ptpB (Low molecular weight protein-tyrosine-phosphatase PtpB) in Staphylococcus aureus

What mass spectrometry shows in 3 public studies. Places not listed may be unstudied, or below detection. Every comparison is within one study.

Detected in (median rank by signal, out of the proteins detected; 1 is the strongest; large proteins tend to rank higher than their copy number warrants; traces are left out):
- cultured cells: #1200 of 1900 (2 studies, 1100 to 1200)

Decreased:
- 6 µM L15 (5 h) vs DMSO [Staphylococcus aureus USA300 Lac (JE2) cells]: 2.2x (n=4)
- 16 h vs 3 h of growth [cells of Staphylococcus aureus USA300 LAC grown in TSB]: 1.6x (n=4)
- growth in milk vs growth on bovine serum [Staphylococcus aureus JE2 (MRSA) cultures grown on agar]: 1.9x (n=5)